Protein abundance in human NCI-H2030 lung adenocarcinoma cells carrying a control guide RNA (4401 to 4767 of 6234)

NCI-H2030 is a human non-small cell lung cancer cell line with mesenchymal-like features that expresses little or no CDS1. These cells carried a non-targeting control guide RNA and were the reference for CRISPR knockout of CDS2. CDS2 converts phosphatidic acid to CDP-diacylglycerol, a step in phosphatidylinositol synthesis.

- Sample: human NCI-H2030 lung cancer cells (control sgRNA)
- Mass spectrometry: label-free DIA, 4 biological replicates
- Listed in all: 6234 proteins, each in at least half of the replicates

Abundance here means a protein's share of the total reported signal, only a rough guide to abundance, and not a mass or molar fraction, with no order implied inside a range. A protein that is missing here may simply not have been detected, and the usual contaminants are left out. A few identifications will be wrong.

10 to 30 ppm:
- Monoacylglycerol lipase ABHD6 (ABHD6)
- Short-chain specific acyl-CoA dehydrogenase, mitochondrial (ACADS)
- Acyl-CoA-binding domain-containing protein 6 (ACBD6)
- Acyl-coenzyme A thioesterase 8 (ACOT8)
- Acyl-coenzyme A synthetase ACSM2A, mitochondrial (ACSM2A/ACSM2B)
- 1-acyl-sn-glycerol-3-phosphate acyltransferase beta (AGPAT2)
- 1-acyl-sn-glycerol-3-phosphate acyltransferase epsilon (AGPAT5)
- RAC-beta serine/threonine-protein kinase (AKT2)
- 5-aminolevulinate synthase, non-specific, mitochondrial (ALAS1)
- Dol-P-Glc:Glc(2)Man(9)GlcNAc(2)-PP-Dol alpha-1,2-glucosyltransferase (ALG10/ALG10B)
- Alpha-1,3/1,6-mannosyltransferase ALG2 (ALG2)
- Archaemetzincin-2 (AMZ2)
- Anaphase-promoting complex subunit 5 (ANAPC5)
- Protein angel homolog 1 (ANGEL1)
- Ankyrin-3 (ANK3)
- Ankyrin repeat domain-containing protein 35 (ANKRD35)
- Arginine and glutamate-rich protein 1 (ARGLU1)
- Rho GTPase-activating protein 5 (ARHGAP5)
- Rho guanine nucleotide exchange factor 16 (ARHGEF16)
- AT-rich interactive domain-containing protein 2 (ARID2)
- E3 ubiquitin-protein ligase ARIH2 (ARIH2)
- Beta-arrestin-1 (ARRB1)
- ATPase family AAA domain-containing protein 2 (ATAD2)
- Activating transcription factor 7-interacting protein 1 (ATF7IP)
- Autophagy-related protein 2 homolog B (ATG2B)
- ATP synthase F(0) complex subunit f, mitochondrial (ATP5MF)
- ATP synthase peripheral stalk subunit F6, mitochondrial (ATP5PF)
- Probable phospholipid-transporting ATPase IIA (ATP9A)
- Transcriptional regulator ATRX (ATRX)
- Beta-1,3-glucosyltransferase (B3GLCT)
- HMG box transcription factor BBX (BBX)
- Protein bicaudal C homolog 1 (BICC1)
- Biogenesis of lysosome-related organelles complex 1 subunit 5 (BLOC1S5)
- Bridge-like lipid transfer protein family member 2 (BLTP2)
- BLOC-1-related complex subunit 5 (BORCS5)
- BRCA1-associated protein (BRAP)
- Bromodomain-containing protein 2 (BRD2)
- Bromodomain-containing protein 7 (BRD7)
- Butyrophilin subfamily 2 member A1 (BTN2A1)
- Butyrophilin subfamily 3 member A3 (BTN3A3/BTN3A1/BTN3A2)
- Calcium-binding protein 39-like (CAB39L)
- Calcium/calmodulin-dependent protein kinase type 1 (CAMK1)
- Soluble calcium-activated nucleotidase 1 (CANT1)
- Caspase-6 (CASP6)
- Cytosolic arginine sensor for mTORC1 subunit 1 (CASTOR1)
- Coiled-coil and C2 domain-containing protein 1B (CC2D1B)
- Cyclin-T1 (CCNT1)
- Lymphocyte function-associated antigen 3 (CD58)
- Ubiquitin-conjugating enzyme E2 R1 (CDC34)
- Cdc42 effector protein 1 (CDC42EP1)
- Cdc42 effector protein 4 (CDC42EP4)
- Cyclin-dependent kinase 2-associated protein 1 (CDK2AP1/CDK2AP2)
- CDKN2A-interacting protein (CDKN2AIP)
- Cyclin-dependent kinase 4 inhibitor C (CDKN2C)
- CCAAT/enhancer-binding protein delta (CEBPD)
- Centromere protein H (CENPH)
- Centrosomal protein of 44 kDa (CEP44)
- Ceramide synthase 5 (CERS5)
- Carboxylesterase 3 (CES3)
- Complement factor B (CFB)
- Glutathione-specific gamma-glutamylcyclotransferase 2 (CHAC2)
- Acetylcholine receptor subunit gamma (CHRNG)
- Protein capicua homolog (CIC)
- Cyclin-dependent kinase 2-interacting protein (CINP)
- CDGSH iron-sulfur domain-containing protein 3, mitochondrial (CISD3)
- Clathrin heavy chain 2 (CLTCL1/CLTC)
- Nuclear envelope phosphatase-regulatory subunit 1 (CNEP1R1)
- Cytochrome c oxidase assembly factor 4 homolog, mitochondrial (COA4)
- Cytochrome c oxidase assembly factor 5 (COA5)
- Catechol O-methyltransferase domain-containing protein 1 (COMTD1)
- COP9 signalosome complex subunit 7b (COPS7B)
- Cytochrome c oxidase assembly protein COX19 (COX19)
- Copine-9 (CPNE9)
- Cleavage and polyadenylation specificity factor subunit 4 (CPSF4)
- Transcriptional repressor CTCF (CTCF)
- Pro-cathepsin H (CTSH)
- DDB1- and CUL4-associated factor 6 (DCAF6)
- Deoxycytidine kinase (DCK)
- DET1- and DDB1-associated protein 1 (DDA1)
- Triacylglycerol hydrolase DDHD2 (DDHD2)
- Sphingolipid delta(4)-desaturase DES1 (DEGS1)
- DENN domain-containing protein 1A (DENND1A)
- Diacylglycerol kinase alpha (DGKA)
- Short-chain dehydrogenase/reductase 3 (DHRS3)
- Probable ATP-dependent RNA helicase DHX35 (DHX35)
- Disco-interacting protein 2 homolog B (DIP2B)
- DmX-like protein 2 (DMXL2)
- Diphthine--ammonia ligase (DPH6)
- Dermatan-sulfate epimerase (DSE)
- Kinetochore-associated protein DSN1 homolog (DSN1)
- Dual specificity tyrosine-phosphorylation-regulated kinase 1A (DYRK1A)
- E2F-associated phosphoprotein (EAPP)
- Polycomb protein EED (EED)
- Elongation factor-like GTPase 1 (EFL1)
- Histone-lysine N-methyltransferase EHMT1 (EHMT1)
- Histone-lysine N-methyltransferase EHMT2 (EHMT2)
- RNA polymerase II elongation factor ELL (ELL)
- Engulfment and cell motility protein 3 (ELMO3)
- Elongator complex protein 4 (ELP4)
- Epithelial membrane protein 3 (EMP3)
- Protein 4.1 (EPB41)
- GTPase Era, mitochondrial (ERAL1)
- ETS domain-containing transcription factor ERF (ERF)
- Endoplasmic reticulum-Golgi intermediate compartment protein 2 (ERGIC2)
- 40-kDa huntingtin-associated protein (F8A1)
- Protein FAM110C (FAM110C)
- Constitutive coactivator of peroxisome proliferator-activated receptor gamma (FAM120B)
- Probable fibrosin-1 (FBRS)
- F-box only protein 6 (FBXO6)
- FYVE, RhoGEF and PH domain-containing protein 4 (FGD4)
- Four and a half LIM domains protein 3 (FHL3)
- Choline/ethanolamine transporter FLVCR1 (FLVCR1)
- Fragile X messenger ribonucleoprotein 1 (FMR1)
- GRB2-associated-binding protein 2 (GAB2)
- Polypeptide N-acetylgalactosaminyltransferase 10 (GALNT10)
- GAS2-like protein 1 (GAS2L1)
- Lysophospholipase D GDPD1 (GDPD1)
- ARF GTPase-activating protein GIT2 (GIT2)
- Glutaredoxin-1 (GLRX)
- Golgin subfamily A member 1 (GOLGA1)
- Golgin subfamily A member 4 (GOLGA4)
- Golgi phosphoprotein 3-like (GOLPH3L)
- Golgi SNAP receptor complex member 1 (GOSR1)
- Golgi SNAP receptor complex member 2 (GOSR2)
- Growth factor receptor-bound protein 7 (GRB7)
- 5-taurinomethyluridine-[tRNA] synthase subunit GTPB3, mitochondrial (GTPBP3)
- Histone deacetylase 4 (HDAC4)
- Haloacid dehalogenase-like hydrolase domain-containing protein 3 (HDHD3)
- HEAT repeat-containing protein 6 (HEATR6)
- E3 ubiquitin-protein ligase HECTD3 (HECTD3)
- Protein HID1 (HID1)
- 4-hydroxyphenylpyruvate dioxygenase-like protein (HPDL)
- BLOC-2 complex member HPS6 (HPS6)
- 3-keto-steroid reductase/17-beta-hydroxysteroid dehydrogenase 7 (HSD17B7)
- Heat shock 70 kDa protein 12A (HSPA12A)
- Putative heat shock 70 kDa protein 7 (HSPA7)
- Basement membrane-specific heparan sulfate proteoglycan core protein (HSPG2)
- Intraflagellar transport protein 74 homolog (IFT74)
- Insulin receptor (INSR/IGF1R)
- Integrator complex subunit 2 (INTS2)
- Integrator complex subunit 8 (INTS8)
- Interleukin-1 receptor-associated kinase-like 2 (IRAK2)
- Interferon regulatory factor 9 (IRF9)
- Interferon-stimulated 20 kDa exonuclease-like 2 (ISG20L2)
- T-cell immunomodulatory protein (ITFG1)
- Integrin beta-6 (ITGB6)
- Inositol 1,4,5-trisphosphate-gated calcium channel ITPR3 (ITPR3)
- Keratinocyte-associated transmembrane protein 2 (KCT2)
- Lysine-specific demethylase 2A (KDM2A)
- Lysine-specific demethylase 4A (KDM4A)
- Lysine-specific demethylase 6A (KDM6A)
- Kinesin-like protein KIF15 (KIF15)
- Kinesin-like protein KIFC3 (KIFC3)
- DNA/RNA-binding protein KIN17 (KIN)
- Kynurenine--oxoglutarate transaminase 1 (KYAT1)
- Laminin subunit beta-2 (LAMB2)
- Lipid droplet-associated hydrolase (LDAH)
- Probable D-lactate dehydrogenase, mitochondrial (LDHD)
- Lon protease homolog 2, peroxisomal (LONP2)
- Lysophosphatidic acid receptor 1 (LPAR1)
- Lysophospholipid acyltransferase LPCAT4 (LPCAT4)
- Phosphatidate phosphatase LPIN1 (LPIN1)
- U7 snRNA-associated Sm-like protein LSm11 (LSM11)
- Putative RNA-binding protein Luc7-like 1 (LUC7L)
- Mucosa-associated lymphoid tissue lymphoma translocation protein 1 (MALT1)
- Protein MANBAL (MANBAL)
- C-Jun-amino-terminal kinase-interacting protein 3 (MAPK8IP3)
- Mitogen-activated protein kinase-binding protein 1 (MAPKBP1)
- MAPK regulated corepressor interacting protein 2 (MCRIP2)
- Mediator of RNA polymerase II transcription subunit 17 (MED17)
- Mediator of RNA polymerase II transcription subunit 23 (MED23)
- Mediator of RNA polymerase II transcription subunit 24 (MED24)
- eEF1A lysine and N-terminal methyltransferase (METTL13)
- Methyltransferase-like 26 (METTL26)
- Lysosomal dipeptide transporter MFSD1 (MFSD1)
- Monoglyceride lipase (MGLL)
- Mitochondrial genome maintenance exonuclease 1 (MGME1)
- Calcium uptake protein 2, mitochondrial (MICU2)
- E3 ubiquitin-protein ligase makorin-2 (MKRN2)
- Malonyl-CoA decarboxylase, mitochondrial (MLYCD)
- Large ribosomal subunit protein bL33m (MRPL33)
- RNA-binding protein Musashi homolog 2 (MSI2)
- Male-specific lethal 1 homolog (MSL1)
- ATP synthase F(0) complex subunit 8 (MT-ATP8)
- Phosphatidylinositol-3-phosphate phosphatase MTMR1 (MTMR1)
- Myotubularin-related protein 9 (MTMR9)
- Mitochondrial ubiquitin ligase activator of NFKB 1 (MUL1)
- Myeloid-associated differentiation marker (MYADM)
- Unconventional myosin-Ie (MYO1E)
- Unconventional myosin-Ig (MYO1G)
- NEDD4-binding protein 1 (N4BP1)
- Glutamine-dependent NAD(+) synthetase (NADSYN1)
- Necdin (NDN)
- Protein NDRG2 (NDRG2)
- Cytochrome c oxidase subunit NDUFA4 (NDUFA4)
- Complex I intermediate-associated protein 30, mitochondrial (NDUFAF1)
- Endonuclease 8-like 2 (NEIL2)
- Serine/threonine-protein kinase Nek7 (NEK7)
- Non-homologous end-joining factor 1 (NHEJ1)
- Nucleoside diphosphate kinase homolog 7 (NME7)
- Polynucleotide 5'-hydroxyl-kinase NOL9 (NOL9)
- Nostrin (NOSTRIN)
- Nuclear receptor 2C2-associated protein (NR2C2AP)
- Nuclear receptor subfamily 2 group F member 6 (NR2F6)
- Nuclear receptor subfamily 4 group A member 3 (NR4A3)
- Non-structural maintenance of chromosomes element 4 homolog A (NSMCE4A)
- Protein N-terminal asparagine amidohydrolase (NTAN1)
- NAD-capped RNA hydrolase NUDT12 (NUDT12)
- Origin recognition complex subunit 4 (ORC4)
- Oxysterol-binding protein-related protein 11 (OSBPL11)
- Oxysterol-binding protein-related protein 1 (OSBPL1A)
- Oxysterol-binding protein-related protein 8 (OSBPL8)
- OTU domain-containing protein 4 (OTUD4)
- OTU domain-containing protein 7B (OTUD7B)
- Beta-parvin (PARVB)
- PCNA-associated factor (PCLAF)
- Protein-L-isoaspartate O-methyltransferase domain-containing protein 1 (PCMTD1)
- [Pyruvate dehydrogenase (acetyl-transferring)] kinase isozyme 3, mitochondrial (PDK3)
- Peroxisomal membrane protein PEX16 (PEX16)
- 6-phosphofructo-2-kinase/fructose-2,6-bisphosphatase 2 (PFKFB2)
- Polyhomeotic-like protein 2 (PHC2)
- PHD finger protein 1 (PHF1)
- Phosphorylase b kinase regulatory subunit alpha, skeletal muscle isoform (PHKA1)
- Piezo-type mechanosensitive ion channel component 1 (PIEZO1)
- Phosphatidylinositol 3-kinase regulatory subunit alpha (PIK3R1)
- Type 1 phosphatidylinositol 4,5-bisphosphate 4-phosphatase (PIP4P1)
- Plakophilin-3 (PKP3)
- Polyamine-modulated factor 1 (PMF1)
- PMS1 protein homolog 1 (PMS1)
- Protein O-glucosyltransferase 1 (POGLUT1)
- DNA polymerase beta (POLB)
- DNA-directed RNA polymerase I subunit RPA43 (POLR1F)
- Protein O-mannose kinase (POMK)
- Ribonuclease P protein subunit p20 (POP7)
- Protein phosphatase 1 regulatory subunit 21 (PPP1R21)
- Calcineurin subunit B type 1 (PPP3R1)
- Protein phosphatase PTC7 homolog (PPTC7)
- DNA primase small subunit (PRIM1)
- DNA primase large subunit (PRIM2)
- cAMP-dependent protein kinase type II-beta regulatory subunit (PRKAR2B)
- Protein kinase C delta type (PRKCD)
- Proline/serine-rich coiled-coil protein 1 (PSRC1)
- Phosphatidylserine synthase 1 (PTDSS1)
- Sulfhydryl oxidase 2 (QSOX2)
- Rab11 family-interacting protein 5 (RAB11FIP5)
- Rab GTPase-binding effector protein 1 (RABEP1)
- Ral GTPase-activating protein subunit alpha-1 (RALGAPA1)
- Ras-related protein Rap-1A (RAP1A)
- Rap guanine nucleotide exchange factor 6 (RAPGEF6)
- Ras-associated and pleckstrin homology domains-containing protein 1 (RAPH1)
- Ras association domain-containing protein 6 (RASSF6)
- Ribonucleoprotein PTB-binding 2 (RAVER2)
- RB1-inducible coiled-coil protein 1 (RB1CC1)
- RanBP-type and C3HC4-type zinc finger-containing protein 1 (RBCK1)
- RNA-binding protein 41 (RBM41)
- E3 ubiquitin-protein ligase rififylin (RFFL)
- Guanine nucleotide exchange factor subunit RIC1 (RIC1)
- Ribonuclease H1 (RNASEH1)
- Ribonuclease H2 subunit C (RNASEH2C)
- Protein XRP2 (RP2)
- RWD domain-containing protein 4 (RWDD4)
- Sciellin (SCEL)
- Splicing regulator SDE2 (SDE2)
- Signal peptidase complex catalytic subunit SEC11C (SEC11C)
- Vesicle-trafficking protein SEC22a (SEC22A)
- Protein transport protein Sec24B (SEC24B)
- Histone-lysine N-methyltransferase SETD1A (SETD1A)
- Vesicle transport protein SFT2B (SFT2D2)
- N-sulphoglucosamine sulphohydrolase (SGSH)
- Leucine-rich repeat protein SHOC-2 (SHOC2)
- Sialate O-acetylesterase (SIAE)
- Sodium-dependent phosphate transporter 1 (SLC20A1)
- Solute carrier family 25 member 32 (SLC25A32)
- CMP-sialic acid transporter (SLC35A1)
- Glucose-6-phosphate exchanger SLC37A4 (SLC37A4)
- Zinc transporter ZIP1 (SLC39A1)
- Multidrug and toxin extrusion protein 1 (SLC47A1)
- Sugar transporter SWEET1 (SLC50A1)
- Probable RNA polymerase II nuclear localization protein SLC7A6OS (SLC7A6OS)
- SWI/SNF-related matrix-associated actin-dependent regulator of chromatin subfamily A-like protein 1 (SMARCAL1)
- SWI/SNF-related matrix-associated actin-dependent regulator of chromatin subfamily D member 1 (SMARCD1)
- Structural maintenance of chromosomes protein 6 (SMC6)
- Nonsense-mediated mRNA decay factor SMG9 (SMG9)
- Small integral membrane protein 12 (SMIM12)
- Smad nuclear-interacting protein 1 (SNIP1)
- Sorting nexin-8 (SNX8)
- Cytospin-A (SPECC1L)
- Protein spire homolog 1 (SPIRE1)
- Protein phosphatase Slingshot homolog 1 (SSH1)
- StAR-related lipid transfer protein 7, mitochondrial (STARD7)
- Signal transducer and activator of transcription 6 (STAT6)
- Formylglycine-generating enzyme (SUMF1)
- Sushi domain-containing protein 5 (SUSD5)
- Synaptojanin-1 (SYNJ1)
- Synergin gamma (SYNRG)
- TAF6-like RNA polymerase II p300/CBP-associated factor-associated factor 65 kDa subunit 6L (TAF6L)
- Transcription initiation factor TFIID subunit 8 (TAF8)
- Transcription initiation factor TFIID subunit 9B (TAF9B)
- Transgelin (TAGLN)
- Transport and Golgi organization protein 6 homolog (TANGO6)
- Transcription elongation factor A protein-like 1 (TCEAL1)
- Transcription elongation factor A protein-like 8 (TCEAL8)
- Telomeric repeat-binding factor 2 (TERF2)
- Transcription factor AP-2 gamma (TFAP2C)
- Transforming growth factor beta-1 proprotein (TGFB1)
- Trimethylguanosine synthase (TGS1)
- tRNA (32-2'-O)-methyltransferase regulator THADA (THADA)
- THAP domain-containing protein 11 (THAP11)
- Transducin-like enhancer protein 3 (TLE3)
- Complex I assembly factor TMEM126B, mitochondrial (TMEM126B)
- Protein kish-B (TMEM167B)
- Transmembrane protein 179B (TMEM179B)
- Transmembrane protein 181 (TMEM181)
- Transmembrane protein 192 (TMEM192)
- Transmembrane protein 223 (TMEM223)
- Mechanosensitive cation channel TMEM63B (TMEM63B)
- Meckelin (TMEM67)
- Thymosin beta-4 (TMSB4X)
- TOM1-like protein 2 (TOM1L2)
- Tonsoku-like protein (TONSL)
- Translocating chain-associated membrane protein 1 (TRAM1)
- Trafficking protein particle complex subunit 1 (TRAPPC1)
- tRNA (uracil-5-)-methyltransferase homolog A (TRMT2A)
- tRNA (uracil-5-)-methyltransferase homolog B (TRMT2B)
- tRNA (adenine(58)-N(1))-methyltransferase, mitochondrial (TRMT61B)
- Transformation/transcription domain-associated protein (TRRAP)
- TSC22 domain family protein 2 (TSC22D2/TSC22D1/TSC22D4)
- tRNA-splicing endonuclease subunit Sen34 (TSEN34)
- Tetraspanin-13 (TSPAN13)
- Tetraspanin-14 (TSPAN14)
- Alpha-tocopherol transfer protein-like (TTPAL)
- Gamma-tubulin complex component 4 (TUBGCP4)
- Ubiquitin-like modifier-activating enzyme 5 (UBA5)
- Ubiquitin-conjugating enzyme E2 B (UBE2B)
- Ubiquitin-conjugating enzyme E2 E3 (UBE2E3)
- E3 ubiquitin-protein ligase E3D (UBE3D)
- Serine/threonine-protein kinase ULK3 (ULK3)
- Protein unc-119 homolog A (UNC119)
- Ubiquitin carboxyl-terminal hydrolase 11 (USP11)
- Protein UXT (UXT)
- Guanine nucleotide exchange factor VAV2 (VAV2)
- Protein virilizer homolog (VIRMA)
- Vacuole membrane protein 1 (VMP1)
- Vacuolar protein sorting-associated protein 37A (VPS37A)
- Vacuolar protein sorting-associated protein 37C (VPS37C)
- Syndetin (VPS50)
- WASH complex subunit 3 (WASHC3)
- tRNA (34-2'-O)-methyltransferase regulator WDR6 (WDR6)
- WD repeat-containing protein 7 (WDR7)
- WD repeat-containing protein 81 (WDR81)
- WD repeat-containing protein 91 (WDR91)
- Protein Wiz (WIZ)
- Xylulose kinase (XYLB)
- Endoribonuclease YbeY (YBEY)
- Splicing factor YJU2 (YJU2)
- Zinc finger CCCH domain-containing protein 7A (ZC3H7A)
- Palmitoyltransferase ZDHHC8 (ZDHHC8)
- AN1-type zinc finger protein 1 (ZFAND1)
- Zinc finger FYVE domain-containing protein 1 (ZFYVE1)
- Zinc finger MYM-type protein 2 (ZMYM2)
- MYND-type zinc finger-containing chromatin reader ZMYND8 (ZMYND8)
- Zinc finger protein 217 (ZNF217)
- Zinc finger protein 346 (ZNF346)
- Zinc finger protein 687 (ZNF687)
- Zinc finger protein 787 (ZNF787)
- Zinc finger protein 830 (ZNF830)
- Box C/D snoRNA protein 1 (ZNHIT6)